# CAP-Gly domain-containing linker protein 1 (Clip1), Rattus norvegicus [Q9JK25]

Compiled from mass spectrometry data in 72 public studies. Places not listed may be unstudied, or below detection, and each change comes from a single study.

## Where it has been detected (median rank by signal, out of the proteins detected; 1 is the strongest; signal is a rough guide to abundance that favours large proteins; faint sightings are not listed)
• lateral septum; rank 410 of 3800 (1 study)
• NR8383 cells; rank 610 of 6000 (1 study)
• INS-1 832/13 cells; rank 600 of 3200 (1 study)
• neurointermediate lobe of pituitary; rank 1100 of 7400 (2 studies)
• hippocampus; rank 930 of 4800 (7 studies, 320 to 2900)
• cortical neurons; rank 970 of 4700 (1 study)
• right ventricle; rank 820 of 3200 (2 studies, 380 to 1300)
• left ventricle; rank 1100 of 5400 (1 study)
• medial prefrontal cortex; rank 1000 of 4500 (1 study)
• left atrium; rank 1200 of 5600 (1 study)
• right atrium; rank 1200 of 5700 (1 study)
• heart left ventricle; rank 950 of 3400 (3 studies, 380 to 1900)
• PC12 cells; rank 1000 of 3600 (3 studies, 670 to 2500)
• lung; rank 1300 of 5100 (3 studies, 1200 to 2300)
• INS-1 cells; rank 1300 of 5000 (1 study)
• heart primordium; rank 1500 of 7200 (1 study)
• cardiomyocytes; rank 980 of 3000 (3 studies, 560 to 1800)
• frontal cortex; rank 1500 of 5800 (2 studies, 880 to 2000)
• spinal cord; rank 1500 of 5500 (4 studies, 1200 to 3500)
• medial amygdala; rank 1400 of 4500 (1 study)
• skeletal muscle; rank 1100 of 2600 (2 studies, 730 to 1500)
• muscle; rank 830 of 1400 (1 study)
• nucleus accumbens; rank 1700 of 5900 (2 studies, 1600 to 1800)
• heart; rank 1100 of 2100 (11 studies, middle half 570 to 1600)
• primitive heart tube; rank 2000 of 7100 (1 study)
• liver; rank 1500 of 4100 (5 studies, 210 to 3200)
• kidney; rank 1800 of 5100 (3 studies, 1800 to 3600)
• brain; rank 1500 of 3400 (2 studies)
• trigeminal ganglion; rank 1900 of 4800 (1 study)
• spleen; rank 1400 of 2600 (1 study)
• bone marrow mesenchymal stromal cells; rank 2500 of 7300 (1 study)
• astrocytes; rank 1700 of 3700 (1 study)
• R28 cells; rank 2000 of 4200 (1 study)
• heart ventricle; rank 1400 of 2100 (1 study)
• INS-1E cells; rank 2500 of 6300 (2 studies, 1300 to 3600)
• cerebellum molecular layer; rank 2300 of 5100 (1 study)
• submandibular gland; rank 2200 of 4700 (1 study)
• spermatids; rank 2100 of 4200 (1 study)
• cultured neuronal cells; rank 2500 of 6300 (1 study)
• testis; rank 1800 of 2900 (3 studies, 1500 to 3600)
• cardiac fibroblasts; rank 1700 of 2800 (1 study)
• cerebral cortex; rank 2100 of 3900 (1 study)
• prostate; rank 2300 of 3900 (1 study)
• spermatocytes; rank 2500 of 4300 (1 study)
• neocortex; rank 2200 of 3300 (1 study)
• cerebellar white matter; rank 2700 of 4900 (1 study)
• glomerulus; rank 3300 of 6200 (1 study)
• Sertoli cells; rank 3000 of 4400 (1 study)
• kidney tubules; rank 3900 of 5900 (1 study)

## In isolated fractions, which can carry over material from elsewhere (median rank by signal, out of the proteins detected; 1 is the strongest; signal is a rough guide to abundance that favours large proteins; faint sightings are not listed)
• spermatids, manchette; rank 200 of 1700 (1 study)
• frontal cortex, synaptosomes; rank 940 of 6700 (1 study)
• hippocampus, synaptoneurosomes; rank 780 of 3800 (1 study)
• INS-1E cells, cytoplasm; rank 1400 of 6800 (1 study)

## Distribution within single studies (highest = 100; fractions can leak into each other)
• skeletal muscle 100, heart 49, lung 42, brain 41, down to testis 23
• skeletal muscle 100, lung 57, testis 30, kidney 27
• fractions of INS-1E cells: cytoplasm 100, whole 23, membranes 13, nucleus 11

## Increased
• membrane-enriched fraction of rat L6 myoblast cell line differentiated into myotubes; 7-day myotubes vs undifferentiated myoblasts: 1.5x (n=3)

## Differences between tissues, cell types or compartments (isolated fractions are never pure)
• femoral bone tissue of rats; defect callus with scaffold vs contralateral bone, diabetic rats, 21 days: 1.3x higher (n=4)
• Rattus norvegicus INS-1E cells; cytoplasm vs total lysate: 3.2x higher (n=3)
• Rattus norvegicus INS-1E cells; membrane fraction vs total lysate: 2.2x lower (n=3)
• Rattus norvegicus INS-1E cells; nucleus vs total lysate: 2.2x lower (n=3)
• Rattus norvegicus; lung vs kidney: 1.9x higher (n=4)
• Rattus norvegicus; skeletal muscle vs liver, both fresh frozen: 6.5x higher (n=4)
• Rattus norvegicus; skeletal muscle vs heart: 2.5x higher (n=8, technical repeats)
• Rattus norvegicus; leg muscle vs kidney: 4x higher (n=4)

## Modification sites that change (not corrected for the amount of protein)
• S192 phosphorylation (Q9JK25): differentiated rat L6 myotubes; thapsigargin vs untreated: 7.9x higher (n=4)
• S192 phosphorylation (Q9JK25): differentiated rat L6 myotubes; hyperosmotic stress vs untreated: 2.1x higher (n=3)